# Arabidopsis thaliana At4g01410 – At4g01410 [Q9M132]

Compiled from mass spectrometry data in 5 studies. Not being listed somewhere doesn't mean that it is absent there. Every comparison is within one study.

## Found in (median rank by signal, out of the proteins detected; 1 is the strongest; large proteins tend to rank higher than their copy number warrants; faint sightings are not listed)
• seed: rank 1400 of 7800 (1 study)
• shoot: rank 2300 of 6100 (2 studies, 1900 to 2700)

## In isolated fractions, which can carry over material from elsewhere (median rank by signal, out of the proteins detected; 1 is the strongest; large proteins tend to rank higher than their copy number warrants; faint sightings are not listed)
• seed, polysomes: rank 820 of 5300 (1 study)
• leaf, cell wall: rank 670 of 2300 (1 study)

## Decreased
• seeds of Arabidopsis thaliana accession Col-0 | imbibed (48 h) vs freshly harvested seeds, polysomal fraction | 5.6× (n=3)
• seeds of Arabidopsis thaliana accession Cvi-0 | imbibed (48 h) vs after-ripened seeds, monosomal fraction | 3× (n=3)